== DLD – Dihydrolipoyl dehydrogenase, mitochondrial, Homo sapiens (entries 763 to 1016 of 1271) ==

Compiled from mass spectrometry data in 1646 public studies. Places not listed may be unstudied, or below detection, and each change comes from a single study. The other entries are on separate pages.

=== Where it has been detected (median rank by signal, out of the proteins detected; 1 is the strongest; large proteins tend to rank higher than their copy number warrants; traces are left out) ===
* A2780 cells  no. 1100 of 6100 (4 studies, 180 to 1400)
* AGS cells  no. 1000 of 5300 (3 studies, 780 to 1200)
* sonicate fluid  no. 740 of 2700 (1 study)
* hTERT RPE-1 cells  no. 1300 of 7800 (2 studies)
* skull bone marrow  no. 940 of 4300 (1 study)
* SW1990 cells  no. 1200 of 7000 (1 study)
* feces  no. 360 of 610 (1 study)
* CCRF-CEM cells  no. 880 of 3600 (1 study)
* coronary artery  no. 440 of 880 (1 study)
* HBEC3-KT cells  no. 1000 of 4600 (1 study)
* pancreatic ductal adenocarcinoma cells  no. 560 of 1400 (1 study)
* JJN-3 cells  no. 1400 of 8400 (1 study)
* anus  no. 760 of 2600 (1 study)
* alveoli  no. 560 of 1400 (1 study)
* ECRF24 cells  no. 880 of 3300 (1 study)
* neutrophils  no. 820 of 2900 (5 studies, 430 to 1400)
* IMR-32 cells  no. 870 of 3200 (1 study)
* JSQ-3 cells  no. 880 of 3300 (1 study)
* ERα-CALUX cells  no. 1100 of 4700 (1 study)
* myoblasts (Homo sapiens with Zika virus)  no. 890 of 3300 (1 study)
* myoblasts  no. 800 of 2700 (2 studies, 760 to 850)
* ALL-SIL cells  no. 900 of 3300 (1 study)
* bronchoalveolar lavage fluid  no. 900 of 3300 (2 studies, 640 to 1200)
* iPSC-derived midbrain progenitor cells  no. 1300 of 6700 (1 study)
* A375R cells  no. 1200 of 5600 (1 study)
* foreskin fibroblasts  no. 860 of 3000 (3 studies, 430 to 1000)
* skin  no. 660 of 1800 (15 studies, middle half 370 to 760)
* Patu-T cells  no. 840 of 2800 (1 study)
* cerebrospinal fluid  no. 540 of 1200 (4 studies, 410 to 1000)
* infrarenal aorta  no. 780 of 2300 (1 study)
* lung alveoli  no. 660 of 1700 (1 study)
* endometrial organoids  no. 530 of 1100 (1 study)
* endometrial stromal cells  no. 580 of 1300 (1 study)
* pancreatic stroma  no. 730 of 2000 (1 study)
* jejunal enteroids  no. 1300 of 6700 (1 study)
* oral squamous cell carcinoma  no. 1100 of 4600 (1 study)
* frontal lobe  no. 900 of 3000 (1 study)
* SUP-T1 cells  no. 860 of 2700 (2 studies, 840 to 890)
* lung adenocarcinoma  no. 1200 of 4800 (2 studies, 580 to 1700)
* H1688 cells  no. 780 of 2200 (1 study)
* sputum  no. 860 of 2600 (1 study)
* trigeminal ganglion  no. 810 of 2300 (1 study)
* meibomian gland carcinoma cells  no. 1000 of 3800 (1 study)
* skeletal muscle myotubes  no. 1000 of 3400 (2 studies, 880 to 1100)
* hESC-derived organoids  no. 1400 of 7200 (1 study)
* mammary gland  no. 530 of 950 (1 study)
* OVCAR-8 cells  no. 1300 of 6000 (3 studies, 710 to 1400)
* fibroblastic foci  no. 780 of 2000 (2 studies, 690 to 860)
* stem cell-derived islets  no. 1200 of 4700 (1 study)
* BEAS-2B cells  no. 870 of 2500 (3 studies, 250 to 1800)
* RD cells (Homo sapiens with Enterovirus A71)  no. 890 of 2600 (1 study)
* vertebra bone marrow  no. 1300 of 5400 (1 study)
* pancreatic ductal adenocarcinoma xenograft (Homo sapiens with Mus musculus)  no. 940 of 2800 (1 study)
* blood platelets  no. 780 of 1900 (3 studies, 590 to 1200)
* CHP-212 cells  no. 780 of 1900 (1 study)
* LPS141 cells  no. 1500 of 6600 (1 study)
* CaOV3 cells  no. 1300 of 5000 (1 study)
* melanoma tumor  no. 940 of 2700 (1 study)
* uterine fluid  no. 890 of 2400 (1 study)
* SK-OV-3 cells  no. 1100 of 3900 (5 studies, 620 to 2300)
* kidney organoids  no. 1100 of 3800 (2 studies, 1000 to 1300)
* ventricular zone  no. 930 of 2600 (1 study)
* saliva (microbial community with Homo sapiens)  no. 620 of 1100 (1 study)
* dental pulp  no. 540 of 870 (1 study)
* thyroid  no. 820 of 1900 (3 studies, 460 to 1100)
* IGROV1 cells  no. 1300 of 5200 (1 study)
* EA.hy926 cells  no. 1700 of 7900 (2 studies, 1300 to 2000)
* HFF cells infected with parasites (Toxoplasma gondii with Homo sapiens)  no. 1200 of 4000 (1 study)
* hCMEC/D3 cells  no. 1400 of 5500 (2 studies, 1300 to 1500)
* pancreatic tumor stroma  no. 840 of 1900 (1 study)
* HSMM-C3 cells  no. 1200 of 4100 (1 study)
* mural thrombus  no. 810 of 1700 (1 study)
* RT-112 cells  no. 990 of 2600 (2 studies, 320 to 1700)
* WPMY-1 cells  no. 1100 of 3100 (1 study)
* A1847 cells  no. 1300 of 4400 (1 study)
* gastric tumor tissue  no. 770 of 1500 (1 study)
* SQ20B cells  no. 1100 of 3200 (1 study)
* HCC38 cells  no. 630 of 960 (1 study)
* iPSC-derived neural stem cells (Homo sapiens with Zika virus)  no. 790 of 1500 (1 study)
* dermis  no. 1000 of 2500 (2 studies, 570 to 1500)
* stratum corneum  no. 1200 of 3500 (1 study)
* iPSC-derived myoblasts  no. 1600 of 5700 (1 study)
* mature scar  no. 800 of 1400 (1 study)
* cartilage chondrocytes  no. 1200 of 3100 (1 study)
* trophectoderm stem cells  no. 1200 of 3000 (1 study)
* dermal interstitial fluid  no. 790 of 1300 (1 study)
* maternal-fetal contact region  no. 770 of 1200 (1 study)
* articular chondrocytes  no. 1900 of 7200 (1 study)
* HCT-15 cells  no. 1700 of 5900 (2 studies, 1600 to 1800)
* amnion  no. 1000 of 2100 (1 study)
* SCC61 cells  no. 1300 of 3300 (1 study)
* skull  no. 1500 of 4200 (2 studies, 910 to 2000)
* cultured breast cell line  no. 1900 of 6900 (1 study)
* SiHa cells  no. 860 of 1400 (1 study)
* outer annulus fibrosus  no. 890 of 1500 (1 study)
* lung airway cells  no. 890 of 1500 (1 study)
* NIH:OVCAR-3 cells  no. 1600 of 4900 (1 study)
* neuroblastoma cells  no. 1100 of 2300 (2 studies, 560 to 1700)
* gingival crevicular fluid (Homo sapiens with microbial community)  no. 1200 of 2500 (1 study)
* carotid atherosclerotic plaque  no. 1300 of 3000 (2 studies, 770 to 1800)
* ocular surface  no. 950 of 1600 (1 study)
* iPSC-derived neural stem cells  no. 930 of 1500 (1 study)
* LM2 cells  no. 2100 of 7400 (1 study)
* iPSC-derived neural stem cells (Homo sapiens with Dengue virus)  no. 960 of 1500 (1 study)
* gastric tumor tissue immune cells  no. 1000 of 1600 (1 study)
* LNCaP-abl cells  no. 1100 of 1900 (1 study)
* cholangiocytes  no. 2200 of 7500 (1 study)
* blood  no. 1500 of 3400 (1 study)
* semen  no. 1100 of 1800 (1 study)
* ES-2 cells  no. 1900 of 4800 (1 study)
* NCI-H1568 cells  no. 2500 of 7200 (1 study)
* aortic valve  no. 2000 of 3800 (1 study)
* TIG-3 cells  no. 2700 of 6700 (1 study)
* feces (microbial community with Homo sapiens)  no. 2000 of 3000 (1 study)
* Flp-In T-REx 293 cells  no. 4300 of 8300 (1 study)

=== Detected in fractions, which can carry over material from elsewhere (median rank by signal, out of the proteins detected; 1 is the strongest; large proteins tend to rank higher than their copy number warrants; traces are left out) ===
* K562 cells, mitochondria  no. 35 of 3100 (1 study)
* SH-SY5Y cells, mitochondria  no. 37 of 3000 (1 study)
* hippocampus, RIPA buffer extract  no. 46 of 4200 (1 study)
* HEK293 cells, mitochondria  no. 41 of 2900 (7 studies, 34 to 280)
* K562 cells, mitochondria soluble fraction  no. 36 of 2200 (1 study)
* hippocampus, lysis buffer extract  no. 70 of 4300 (1 study)
* substantia nigra, synaptosomes  no. 42 of 1100 (1 study)
* cerebral cortex, synaptoneurosomes  no. 110 of 5400 (1 study)
* adipocytes, mitochondria  no. 68 of 2000 (1 study)
* MDA-MB-231 cells, membranes  no. 100 of 4300 (1 study)
* fibroblasts, mitochondria  no. 76 of 2300 (1 study)
* HEK293T cells, mitochondria  no. 84 of 2800 (3 studies, 67 to 86)
* LNCaP cells, extracellular vesicles  no. 99 of 3800 (1 study)
* liver, mitochondria  no. 35 of 480 (1 study)
* U2OS cells, mitochondria-enriched membranes  no. 100 of 3900 (1 study)
* U2OS cells, mitochondria  no. 83 of 2100 (1 study)
* umbilical vein endothelial cells, mitochondria  no. 100 of 2900 (1 study)
* angular gyrus, Sarkosyl-soluble fraction  no. 120 of 4000 (1 study)
* U2OS cells, mitochondrial membranes  no. 130 of 3600 (1 study)
* spinal cord, synaptoneurosomes  no. 160 of 5500 (1 study)
* Huh7 cells, cytoplasm  no. 170 of 5700 (1 study)
* K562 cells, NP-40-soluble fraction  no. 160 of 5400 (1 study)
* brain, sarkosyl-insoluble fraction  no. 130 of 2500 (1 study)
* HEK293F cells, microsomes  no. 160 of 3500 (1 study)
* lung cancer cell lines, culture medium  no. 170 of 4100 (1 study)
* glioblastoma cells, mitochondria-associated membranes  no. 240 of 7500 (1 study)
* angular gyrus, sarkosyl-insoluble fraction  no. 250 of 7500 (1 study)
* skeletal muscle, mitochondria-enriched fraction  no. 100 of 1100 (1 study)
* retina, lysis buffer extract  no. 210 of 4400 (1 study)
* BxPC-3 cells, culture medium  no. 160 of 2600 (1 study)
* cancer-associated fibroblasts, culture medium  no. 200 of 4100 (1 study)
* cerebral cortex, sarkosyl-insoluble fraction  no. 140 of 1800 (1 study)
* HAP1 cells, mitochondria  no. 170 of 2700 (1 study)
* kidney organoids, cellular fraction  no. 210 of 4100 (1 study)
* HCT116 cells, nucleus  no. 210 of 4100 (2 studies, 110 to 310)
* PC-3 cells, membranes  no. 220 of 4600 (1 study)
* induced pluripotent stem cells, mitochondria-enriched membranes  no. 190 of 3300 (1 study)
* HEK293T cells, mitoribosomes  no. 81 of 580 (1 study)
* HEK293 cells, soluble fraction  no. 230 of 4300 (1 study)
* glomerulus, cellular fraction  no. 170 of 2300 (1 study)
* brain white matter, myelin  no. 240 of 4600 (1 study)
* MOLM-13 cells, mitochondria  no. 160 of 2100 (1 study)
* colorectal cancer cell lines, culture medium  no. 230 of 4100 (1 study)
* MCF7 cells, membrane and organelle fraction  no. 160 of 1800 (1 study)
* pancreatic cancer cell lines, nucleus  no. 200 of 2800 (1 study)
* H1703 cells, culture medium  no. 130 of 1100 (1 study)
* fibroblasts, mitochondria-enriched membranes  no. 230 of 3100 (1 study)
* kidney tubulointerstitium, cellular fraction  no. 180 of 2000 (1 study)
* white matter, extracellular vesicles  no. 250 of 3500 (1 study)
* HD-MB03 cells, nucleus  no. 210 of 2200 (1 study)
* HEK293 cells, nucleus  no. 160 of 1200 (1 study)
* RKO cells, culture medium  no. 230 of 2200 (1 study)
* K562 cells, mitochondria insoluble fraction  no. 250 of 2700 (1 study)
* frontal cortex, aggregate-depleted supernatant  no. 200 of 1500 (1 study)
* liver, low-speed pellet  no. 300 of 3600 (1 study)
* MCF-7 cells, extracellular vesicles  no. 230 of 2100 (1 study)
* retina, RIPA buffer extract  no. 350 of 4600 (1 study)
* DOK cells, migrasomes  no. 240 of 2300 (1 study)
* RPE1 cells, DNA-protein cross-links  no. 240 of 2200 (1 study)
* Brodmann area 39 cortex, sarkosyl-insoluble fraction  no. 180 of 1200 (1 study)
* fibroblasts, organelles  no. 430 of 6700 (1 study)
* kidney organoids, extracellular matrix  no. 320 of 3500 (1 study)
* gastric mucus, mucus  no. 170 of 970 (1 study)
* MCF-7 cells, culture medium  no. 130 of 580 (1 study)
* HCT116 cells, mitochondria  no. 230 of 1900 (2 studies, 20 to 440)
* MDS-L cells, nucleus  no. 270 of 2400 (1 study)
* HPDE H6c7 cells, culture medium  no. 120 of 510 (1 study)
* bronchial epithelial cells, mucus  no. 340 of 4000 (1 study)
* endometrial stromal cells, culture medium  no. 140 of 620 (1 study)
* skin, amyloid fibril extract  no. 240 of 1900 (1 study)
* K562 cells, lysosomes  no. 340 of 3700 (1 study)
* cingulate gyrus, sarkosyl-insoluble fraction  no. 190 of 1100 (1 study)
* umbilical vein endothelial cells, mitochondria (Homo sapiens with Acinetobacter baumannii)  no. 290 of 2600 (1 study)
* fibroblasts, organelles (Homo sapiens with Murine respirovirus)  no. 490 of 6700 (1 study)
* pancreatic cancer cell lines, culture medium  no. 330 of 2900 (2 studies, 310 to 340)
* SiHa cells, cytoplasm  no. 290 of 2200 (1 study)
* PC-3 cells, extracellular vesicles  no. 370 of 3600 (1 study)
* retinal pigment epithelium, mitochondria-enriched fraction  no. 410 of 4100 (1 study)
* MCF7 cells, nucleus  no. 200 of 980 (1 study)
* liver, microsomes  no. 400 of 3800 (1 study)
* 16HBE14o- cells, microvesicles  no. 400 of 3800 (1 study)
* brain microvascular endothelial cells, extracellular vesicles  no. 350 of 2900 (1 study)
* DiFi cells, supermeres  no. 220 of 1100 (2 studies, 120 to 310)
* Jurkat cells, nucleus  no. 300 of 1900 (1 study)
* keratinocytes, culture medium  no. 260 of 1400 (2 studies, 180 to 350)
* pancreatic ductal adenocarcinoma cells, secretome  no. 400 of 3100 (1 study)
* HEK293 cells, nucleoplasm  no. 440 of 3700 (2 studies, 430 to 450)
* H1650 cells, culture medium  no. 190 of 730 (1 study)
* HepG2 cells, mitochondria  no. 300 of 1700 (1 study)
* nasal epithelial cells, mucus  no. 460 of 4000 (1 study)
* H522 cells, culture medium  no. 260 of 1300 (1 study)
* LAPC-4 cells, extracellular vesicles  no. 550 of 5600 (1 study)
* MIA PaCa-2 cells, soluble fraction  no. 330 of 2000 (1 study)
* substantia nigra pars compacta, neuromelanin granules  no. 260 of 1200 (1 study)
* pancreatic cancer cell lines, cell surface  no. 450 of 3600 (1 study)
* cerebral cortex, microvessels  no. 590 of 6100 (1 study)
* kidney tubulointerstitium, extracellular matrix-enriched fraction  no. 310 of 1500 (1 study)
* fibroblasts, nucleus  no. 640 of 6600 (1 study)
* cerebral cortex, insoluble fraction  no. 270 of 1200 (1 study)
* SH-SY5Y cells, extracellular neuromelanin-like granules  no. 340 of 1900 (1 study)
* liver, RIPA-soluble fraction  no. 380 of 2200 (1 study)
* LoVo cells, culture medium  no. 370 of 2100 (1 study)
* HEK293F cells, cytoplasm  no. 610 of 5700 (1 study)
* apoptotic bodies, extracellular vesicles  no. 380 of 2200 (1 study)
* HPDE cells, culture medium  no. 360 of 2000 (1 study)
* MM.1S cells, cell surface  no. 440 of 2900 (1 study)
* NCCIT cells, membranes  no. 490 of 3400 (1 study)
* appendix, lysosome-enriched fraction  no. 390 of 2100 (1 study)
* Caco-2 cells, culture medium  no. 380 of 2000 (1 study)
* HCT116 cells, culture medium  no. 420 of 2500 (1 study)
* HEK293T cells, lysosomes  no. 450 of 2700 (1 study)
* engineered vascular tissue, soluble extract  no. 780 of 8100 (1 study)
* trophectoderm stem cells, cell surface  no. 270 of 1000 (1 study)
* fetal cortex cerebroids, cellular CHAPS-soluble fraction  no. 450 of 2700 (1 study)
* fibroblasts, nucleus (Homo sapiens with Murine respirovirus)  no. 710 of 6600 (1 study)
* HEK293 cells, exported nanoparticle-condensate complexes  no. 450 of 2500 (1 study)
* iPSC-derived cortical neurons, insoluble fraction  no. 510 of 3200 (1 study)
* HCT116 cells, cytoplasm  no. 490 of 3000 (2 studies, 290 to 690)
* BEAS-2B cells, cytoplasm  no. 560 of 3800 (1 study)
* MIA PaCa-2 cells, membranes  no. 440 of 2300 (1 study)
* glioblastoma cells, culture medium  no. 450 of 2300 (2 studies, 440 to 470)
* iPSC-derived cardiac fibroblast matrix, decellularized extracellular matrix  no. 710 of 5700 (1 study)
* SW480 cells, culture medium  no. 680 of 5100 (1 study)
* aorta, anion exchange late peak  no. 390 of 1700 (1 study)
* foreskin fibroblasts, cytoplasm  no. 750 of 5900 (1 study)
* A549 cells, culture medium  no. 540 of 2900 (2 studies, 250 to 820)
* N/TERT keratinocytes, cell surface  no. 540 of 2800 (1 study)
* MDA-MB-231 cells, nucleus  no. 680 of 4600 (1 study)
* dermal fibroblasts, extracellular matrix  no. 380 of 1400 (1 study)
* AMO-1 cells, cell surface  no. 560 of 3000 (2 studies, 410 to 720)
* substantia nigra, neuromelanin granules  no. 440 of 1800 (1 study)
* middle frontal gyrus, membranes  no. 440 of 1700 (1 study)
* HCT116 cells, membranes  no. 600 of 3100 (2 studies, 590 to 600)
* KM12L4a cells, culture medium  no. 560 of 2700 (1 study)
* HCC4018 cells, culture medium  no. 420 of 1500 (1 study)
* adipocytes, culture medium  no. 430 of 1600 (1 study)
* RPMI 8226 cells, cell surface  no. 600 of 2900 (2 studies, 560 to 640)
* frontal cortex, sarkosyl-insoluble fraction  no. 520 of 2100 (1 study)
* C-33 A cells, cytoplasm  no. 540 of 2300 (1 study)